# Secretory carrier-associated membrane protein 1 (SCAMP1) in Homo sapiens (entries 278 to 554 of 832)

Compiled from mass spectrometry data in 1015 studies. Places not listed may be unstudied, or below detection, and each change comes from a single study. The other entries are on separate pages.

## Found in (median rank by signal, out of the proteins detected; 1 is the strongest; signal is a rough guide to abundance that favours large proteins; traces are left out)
high-grade glioma  rank 1700 of 3500 (2 studies, 1400 to 2100)
22Rv1 cells  rank 2300 of 6000 (5 studies, 2200 to 3400)
T-REx-293 cells  rank 2500 of 7100 (2 studies, 1600 to 3400)
LM3 cells  rank 2200 of 5300 (1 study)
OVCAR-8 cells  rank 2300 of 6000 (3 studies, 580 to 2800)
Calu-3 cells (Homo sapiens with Severe acute respiratory syndrome coronavirus 2)  rank 2600 of 7400 (4 studies, 1800 to 2900)
NCI-H292 cells  rank 2300 of 6000 (1 study)
dermal microvascular endothelial cells  rank 2400 of 6700 (2 studies, 1900 to 3000)
U251 cells  rank 2200 of 5400 (3 studies, 2000 to 2400)
HFF-1 cells (Homo sapiens with Human betaherpesvirus 5)  rank 2100 of 5100 (1 study)
HL-60 cells  rank 2000 of 4600 (4 studies, 1300 to 3600)
LS174T cells  rank 2100 of 4700 (2 studies, 2000 to 2100)
transplanted colon organoids  rank 2100 of 4700 (1 study)
ChiPS4 cells  rank 1900 of 3900 (1 study)
cervical squamous cell carcinoma cells  rank 2400 of 6300 (1 study)
OV231 cells  rank 2500 of 7200 (1 study)
fibroblasts  rank 2300 of 5700 (6 studies, 1000 to 4200)
keratinocytes  rank 1900 of 4200 (5 studies, 670 to 2900)
MIA PaCa-2 cells  rank 2400 of 6100 (9 studies, middle half 1900 to 2700)
cultured breast cell line  rank 2500 of 6900 (1 study)
SK-MEL-147 cells  rank 2700 of 8000 (1 study)
MM6 cells  rank 2300 of 5900 (1 study)
EBC-1 cells  rank 2600 of 7100 (1 study)
HK-2 cells  rank 2100 of 4600 (2 studies, 1700 to 2400)
LP-1 cells  rank 2800 of 8100 (1 study)
right atrium  rank 2200 of 5200 (2 studies, 2100 to 2300)
RC-K8 cells  rank 2700 of 7800 (1 study)
KGN cells  rank 2000 of 4100 (3 studies, 880 to 2100)
stem cell-derived cardiomyocyte aggregates  rank 1900 of 4000 (1 study)
cardiac fibroblasts  rank 1700 of 3200 (2 studies, 1300 to 2100)
iPSC-derived midbrain progenitor cells  rank 2500 of 6700 (1 study)
giant cell tumor of bone cells  rank 2600 of 7000 (1 study)
peripheral blood AML blasts  rank 2300 of 5500 (1 study)
HT-1080 cells  rank 2200 of 5000 (5 studies, 2100 to 3100)
HAP1 cells  rank 2600 of 7100 (10 studies, middle half 2000 to 2700)
epidermal keratinocytes  rank 1800 of 3400 (2 studies, 1400 to 2200)
Patu-T cells  rank 1600 of 2800 (1 study)
pluripotent stem cell-derived neurons  rank 2000 of 4100 (1 study)
KARPAS-45 cells  rank 1800 of 3400 (1 study)
hippocampal graft (Homo sapiens with Mus musculus)  rank 2700 of 7600 (1 study)
PEER cells  rank 1800 of 3400 (1 study)
HEK293T cells  rank 2300 of 5600 (38 studies, middle half 1900 to 2800)
hTERT RPE-1 cells  rank 2700 of 7800 (2 studies, 2200 to 3200)
induced pluripotent stem cells  rank 2700 of 7500 (16 studies, middle half 2400 to 3200)
RS4;11 cells  rank 2400 of 5800 (1 study)
thoracic aorta  rank 2600 of 6800 (1 study)
NCI-H1975 cells  rank 2300 of 5500 (2 studies, 1800 to 2800)
breast tumor  rank 2100 of 4400 (6 studies, 1500 to 3300)
A549 cells (Homo sapiens with Influenza B virus)  rank 2300 of 5300 (1 study)
neural stem cells  rank 2900 of 8400 (2 studies, 1800 to 4000)
MDA-MB-468 cells  rank 2600 of 6700 (3 studies, 2100 to 3500)
OCI-AML3 cells  rank 2100 of 4300 (3 studies, 120 to 2100)
colon goblet cells  rank 2600 of 6800 (1 study)
meninges  rank 1600 of 2400 (1 study)
pluripotent stem cells  rank 2400 of 5600 (1 study)
LPS141 cells  rank 2600 of 6600 (1 study)
adrenal medulla  rank 1600 of 2400 (1 study)
craniopharyngioma  rank 1900 of 3600 (1 study)
HepAD38 cells  rank 2100 of 4400 (1 study)
BT-549 cells  rank 2400 of 5900 (4 studies, 580 to 2900)
ovarian tumor  rank 2700 of 7300 (3 studies, 2300 to 2800)
cholangiocytes  rank 2800 of 7500 (1 study)
testis  rank 2400 of 5700 (1 study)
Kasumi-1 cells  rank 2300 of 5200 (2 studies, 1700 to 2900)
HCC1937 cells  rank 2000 of 4100 (1 study)
SNU-387 cells  rank 2500 of 6300 (2 studies, 2000 to 3100)
bone marrow plasma cells  rank 2500 of 5900 (1 study)
KCNR cells  rank 3000 of 8700 (1 study)
GSC456 glioblastoma stem cells  rank 2700 of 7000 (1 study)
heart left ventricle  rank 2700 of 6800 (2 studies, 2500 to 2800)
head and neck squamous cell carcinoma tumor  rank 3100 of 9200 (1 study)
BxPC-3 cells  rank 1900 of 3400 (2 studies, 1800 to 2000)
OPM-2 cells  rank 2900 of 8100 (1 study)
A-498 cells  rank 2400 of 5300 (2 studies, 2100 to 2600)
PC-3 cells  rank 2600 of 6400 (9 studies, middle half 2400 to 2900)
middle temporal gyrus  rank 1900 of 3200 (1 study)
Flp-In T-REx 293 cells  rank 3000 of 8300 (1 study)
liver  rank 2200 of 4700 (9 studies, middle half 1700 to 2800)
hepatocyte-like cells  rank 1900 of 3300 (1 study)
synovial fibroblasts  rank 2500 of 6000 (1 study)
adrenal gland  rank 2700 of 6900 (2 studies, 1900 to 3600)
adipose-derived stem cells  rank 1800 of 3100 (1 study)
BT-474 cells  rank 2800 of 7300 (2 studies, 2200 to 3400)
PL-21 cells  rank 2500 of 5700 (1 study)
P12-ICHIKAWA cells  rank 1900 of 3300 (1 study)
MV4-11 cells  rank 2600 of 6300 (6 studies, 2200 to 3700)
mesenchymal stem cells  rank 2300 of 4800 (4 studies, 1200 to 3000)
trophectoderm-like cells  rank 3100 of 8600 (1 study)
MDA-MB-231 cells  rank 2300 of 4700 (28 studies, middle half 1900 to 2800)
IGROV1 cells  rank 2400 of 5200 (1 study)
TEX cells  rank 2700 of 6800 (1 study)
HEK293A cells  rank 2200 of 4400 (1 study)
RMG-1 cells  rank 1700 of 2500 (1 study)
pancreas  rank 2200 of 4400 (4 studies, 1300 to 2900)
esophagus  rank 2500 of 5800 (3 studies, 2000 to 3300)
NB4 cells  rank 2300 of 4900 (2 studies)
embryonic stem cells  rank 2800 of 7100 (6 studies, 1600 to 3900)
WM239A cells  rank 2800 of 7200 (1 study)
SEM cells  rank 3000 of 8100 (1 study)
iPSC-derived cortical neurons  rank 2500 of 5500 (2 studies, 1200 to 3800)
RKO cells  rank 2700 of 6500 (6 studies, 1600 to 3700)
podocytes  rank 1700 of 2700 (2 studies, 1500 to 1900)
UPMM3 cells  rank 1900 of 3200 (1 study)
low-density neutrophils  rank 1900 of 3200 (1 study)
sensorimotor cortex  rank 1900 of 3200 (1 study)
diffuse intrinsic pontine glioma cells  rank 1900 of 3300 (1 study)
THP-1 macrophages  rank 2500 of 5500 (5 studies, 1600 to 4200)
urothelial tumor cells  rank 2100 of 3700 (1 study)
JeKo-1 cells  rank 2500 of 5500 (1 study)
SK-N-SH cells (Homo sapiens with Japanese encephalitis virus)  rank 1900 of 3200 (1 study)
THP-1 cells  rank 2500 of 5500 (12 studies, middle half 1800 to 3000)
skin tumor  rank 2700 of 6500 (1 study)
prostate cancer organoids  rank 2900 of 7100 (1 study)
A431 cells  rank 2700 of 6200 (4 studies, 1700 to 3200)
colorectal cancer organoid cells  rank 2300 of 4700 (2 studies, 2000 to 2700)
cardiac microtissue  rank 2000 of 3300 (1 study)
SK-N-SH cells (Homo sapiens with West Nile virus)  rank 1900 of 3200 (1 study)
Caki-2 cells  rank 1900 of 3300 (1 study)
HFF-1 cells  rank 2500 of 5400 (3 studies, 2000 to 3200)
HPNE cells  rank 2400 of 4900 (1 study)
lung  rank 2300 of 4700 (7 studies, 250 to 4000)
iPS cells  rank 2900 of 7100 (2 studies)
myoblasts  rank 2000 of 3400 (1 study)
myoblasts (Homo sapiens with Zika virus)  rank 2000 of 3300 (1 study)
OE33 cells  rank 2100 of 3700 (1 study)
colon  rank 2300 of 4400 (3 studies, 530 to 2900)
DKFZ-BT40 cells  rank 2600 of 5600 (1 study)
CD34+ bone marrow cells  rank 2200 of 4100 (1 study)
RPMI-8226 cells  rank 2700 of 6200 (2 studies, 1900 to 3500)
MM.1S cells  rank 2600 of 5900 (7 studies, 1300 to 4500)
bone marrow mesenchymal stromal cells  rank 2400 of 4800 (2 studies)
iPSC-derived astrocytes  rank 2800 of 6800 (4 studies, 2300 to 4500)
sperm  rank 2400 of 5000 (4 studies, 1400 to 4200)
H226 cells  rank 1900 of 3100 (1 study)
acute myeloid leukemia cells  rank 2300 of 4300 (1 study)
iPSC-derived macrophages  rank 2500 of 5300 (3 studies, 1400 to 3600)
patient-derived glioblastoma cells  rank 2200 of 4100 (1 study)
H1975 cells  rank 1900 of 3000 (1 study)
temporal artery  rank 2300 of 4200 (1 study)
internal thoracic artery endothelial cells  rank 1900 of 3000 (1 study)
neutrophils  rank 1900 of 3100 (4 studies, 1500 to 3100)
Caco-2 cells (Homo sapiens with Severe acute respiratory syndrome coronavirus 2)  rank 3000 of 7400 (1 study)
tumor  rank 2800 of 6200 (1 study)
mammary xenograft tumor (Homo sapiens with Mus musculus)  rank 3200 of 8100 (1 study)
right atrial appendage  rank 2200 of 3900 (1 study)
fibroblasts (Homo sapiens with Human betaherpesvirus 5)  rank 2900 of 6900 (1 study)
mesangial cells  rank 2900 of 6800 (1 study)
mature monocyte-derived dendritic cells  rank 2200 of 3800 (1 study)
U-87 MG cells  rank 3000 of 7400 (3 studies, 160 to 3600)
pancreatic tumor  rank 3200 of 8200 (2 studies, 3000 to 3500)
kidney tubulointerstitium  rank 2900 of 6800 (1 study)
451Lu cells  rank 2200 of 4000 (1 study)
SW480 cells  rank 3000 of 6900 (7 studies, 2700 to 3900)
92-1 cells  rank 1900 of 2900 (1 study)
SK-N-SH cells  rank 2100 of 3300 (1 study)
NCI-H929 cells  rank 3300 of 8500 (1 study)
SW1990 cells  rank 3000 of 7000 (1 study)
HepG2 cells  rank 2900 of 6700 (17 studies, middle half 2200 to 3200)
UT-7 cells  rank 2700 of 5900 (1 study)
MOLT-4 cells  rank 2700 of 5600 (2 studies, 2600 to 2700)
heart  rank 2200 of 3600 (2 studies, 1600 to 2800)
brainstem organoids  rank 2000 of 3000 (1 study)
endothelial cells  rank 2400 of 4300 (1 study)
T-ALL cells  rank 3100 of 7500 (1 study)
left atrium  rank 2700 of 5300 (1 study)
neural progenitor cells  rank 3100 of 7300 (3 studies, 1200 to 4400)
SCC13 cells  rank 2400 of 4400 (1 study)
SK-MEL-239 cells  rank 2500 of 4700 (1 study)
kidney cortex  rank 2500 of 4600 (2 studies, 1700 to 3300)
urothelial tumoroids  rank 2300 of 3800 (1 study)
RPTEC/TERT1 cells  rank 2300 of 4000 (1 study)
ALL-SIL cells  rank 2100 of 3300 (1 study)
pancreatic stellate cells  rank 2400 of 4200 (1 study)
AML cells  rank 2800 of 5800 (4 studies, 2100 to 3000)
coronary artery endothelial cells  rank 2100 of 3100 (1 study)
OECM-1 cells  rank 3000 of 6700 (1 study)
ovarian clear cell carcinoma cells  rank 2900 of 6100 (1 study)
breast  rank 2900 of 5900 (1 study)
RPE1 cells  rank 2700 of 5100 (2 studies, 2400 to 3000)
VCaP cells  rank 3000 of 6300 (2 studies, 2900 to 3000)
NCI-H838 cells  rank 2100 of 3100 (1 study)
K562 cells  rank 3100 of 7000 (13 studies, middle half 2700 to 4100)
1321N1 cells  rank 3900 of 11000 (1 study)
medulloblastoma  rank 3300 of 7700 (2 studies, 2200 to 4400)
SK-BR-3 cells  rank 2500 of 4500 (2 studies, 1900 to 3200)
SW1463 cells  rank 3500 of 8600 (1 study)
synovial membrane  rank 3100 of 7000 (1 study)
SNU-C5 cells (Homo sapiens with Escherichia coli)  rank 3600 of 9100 (1 study)
hepatic progenitor cells  rank 2200 of 3400 (1 study)
enteroids  rank 3000 of 6300 (1 study)
HPB-ALL cells  rank 2200 of 3200 (1 study)
Mast97 cells  rank 3500 of 8700 (1 study)
nasal epithelium ALI culture (Homo sapiens with Severe acute respiratory syndrome coronavirus 2)  rank 2500 of 4300 (1 study)
monocyte-derived mature dendritic cells  rank 2400 of 3900 (1 study)
HEK293T cells (Homo sapiens with Severe acute respiratory syndrome coronavirus 2)  rank 2800 of 5200 (1 study)
platelets  rank 2300 of 3800 (2 studies, 2000 to 2600)
Caco-2 cells  rank 3100 of 6800 (3 studies, 2400 to 3500)
nasal epithelium ALI culture  rank 2500 of 4300 (1 study)
SW620 cells  rank 3200 of 7200 (2 studies, 2900 to 3600)
iPSC-derived myoblasts  rank 2900 of 5700 (1 study)
HEL92.1.7 cells  rank 2900 of 5800 (1 study)
Tig120 fibroblasts  rank 2300 of 3500 (1 study)
KM12SM cells  rank 3100 of 6700 (1 study)
mature monocyte-derived dendritic cells (Homo sapiens with human herpesvirus 2)  rank 2400 of 3800 (1 study)
KBM-7 cells  rank 3300 of 7500 (1 study)
LUHMES cells  rank 2600 of 4700 (2 studies, 2400 to 2900)
A549 cells (Homo sapiens with Simian adenovirus Y25 with Severe acute respiratory syndrome coronavirus 2)  rank 3100 of 6400 (1 study)
SD-1 cells  rank 2900 of 5700 (1 study)
AML blasts  rank 2900 of 5800 (2 studies, 2300 to 3500)
mature monocyte-derived dendritic cells (Homo sapiens with human herpesvirus 1)  rank 2400 of 3800 (1 study)
SET-2 cells  rank 3000 of 5900 (1 study)
MRC-5 cells  rank 3000 of 5900 (1 study)
H4 neuroglioma cells  rank 2300 of 3500 (1 study)
monocyte-derived mature dendritic cells (Homo sapiens with Human alphaherpesvirus 1)  rank 2400 of 3900 (1 study)
OKF6/TERT1 cells  rank 2500 of 4100 (1 study)
BLM cells  rank 3400 of 7700 (1 study)
SNU-C5 cells  rank 3500 of 8000 (1 study)
JJN-3 cells  rank 3600 of 8400 (1 study)
H4 cells  rank 2800 of 5100 (1 study)
143B cells  rank 2600 of 4500 (1 study)
HCT-15 cells  rank 3000 of 5900 (2 studies, 2300 to 3800)
oral squamous cell carcinoma  rank 2700 of 4600 (1 study)
DU145 cells  rank 3100 of 6200 (2 studies, 2500 to 3700)
urinary bladder  rank 2700 of 4600 (1 study)
U2OS cells  rank 3100 of 5900 (14 studies, middle half 2300 to 3900)
MRC-5 cells (Homo sapiens with Simian adenovirus Y25 with Severe acute respiratory syndrome coronavirus 2)  rank 3100 of 5900 (1 study)
kidney tubular epithelial cells  rank 3800 of 9200 (1 study)
pleura  rank 3000 of 5500 (1 study)
blood neutrophils  rank 2700 of 4500 (3 studies, 2400 to 3200)
lung tumor  rank 2700 of 4700 (5 studies, 1100 to 3000)
OMM2.3 cells  rank 2300 of 3300 (1 study)
umbilical vein endothelial cells  rank 3000 of 5500 (4 studies, 1800 to 3500)
AC16 cells  rank 3200 of 6500 (2 studies, 2500 to 4000)
jejunal enteroids  rank 3300 of 6700 (1 study)
skin-derived mast cells  rank 2600 of 4100 (1 study)
nasal mucosa  rank 2500 of 4000 (1 study)
HD-MB03 cells  rank 2700 of 4300 (2 studies, 2500 to 2800)
MAST109 cells  rank 3800 of 8700 (1 study)
MUTZ-3 cells  rank 2600 of 4200 (1 study)
GP2d cells  rank 3200 of 6200 (1 study)
honeycomb cyst airway  rank 2400 of 3500 (1 study)
BJ-5ta cells  rank 3300 of 6400 (1 study)
Burkitt lymphoma tumor  rank 2800 of 4900 (1 study)
MEG-01 cells  rank 3500 of 7400 (1 study)
Huh7 cells (Homo sapiens with MERS coronavirus)  rank 3400 of 6900 (1 study)
KMS-34 cells  rank 2800 of 4700 (1 study)
aortic valve  rank 2500 of 3800 (1 study)
OVSAHO cells  rank 2900 of 5000 (1 study)
monocytes  rank 2600 of 3900 (1 study)
SU.86.86 cells  rank 3700 of 7900 (1 study)
A2780 cells  rank 3500 of 7300 (3 studies, 3200 to 3800)
1BR3-hTERT cells  rank 3600 of 7400 (1 study)
NIH:OVCAR-3 cells  rank 2900 of 4900 (1 study)
QBI-293 cells  rank 3500 of 7000 (1 study)
HCCLM3 cells  rank 3200 of 5800 (1 study)
lymphoma cell lines  rank 4000 of 9100 (1 study)
SW480 and SW620 cells  rank 2500 of 3700 (1 study)
monocyte-derived mature dendritic cells (Homo sapiens with Human alphaherpesvirus 2)  rank 2600 of 3900 (1 study)
iPSC-derived microglia  rank 3400 of 6500 (3 studies, 880 to 4100)
THP-1 cells (Homo sapiens with Semliki Forest virus)  rank 3000 of 4900 (1 study)
H460 cells  rank 2900 of 4800 (2 studies, 1500 to 4400)
BT40 cells  rank 2900 of 4600 (1 study)
PNT1A cells  rank 3100 of 5300 (1 study)
cancer-associated fibroblasts  rank 3500 of 6700 (2 studies, 3400 to 3600)
left ventricle  rank 3400 of 6200 (3 studies, 2400 to 4200)
ES-2 cells  rank 3000 of 4800 (1 study)
occipital artery  rank 2800 of 4200 (1 study)
lung adenocarcinoma cells  rank 3600 of 7100 (2 studies, 3500 to 3800)
intestinal organoid monolayers (Homo sapiens with microbial community)  rank 3400 of 6300 (1 study)
vertebra  rank 3300 of 5700 (1 study)
kidney  rank 2700 of 3900 (3 studies, 2200 to 3000)
HEL cells  rank 3200 of 5500 (1 study)
MFM223 and MDA-MB-231 cells  rank 3700 of 6900 (1 study)
liver spheroids  rank 3400 of 5900 (1 study)
KYSE-270 cells  rank 4000 of 8300 (1 study)
peripheral blood mononuclear cells  rank 3500 of 6300 (3 studies, 2500 to 3800)
jejunal enterocytes  rank 3500 of 6200 (1 study)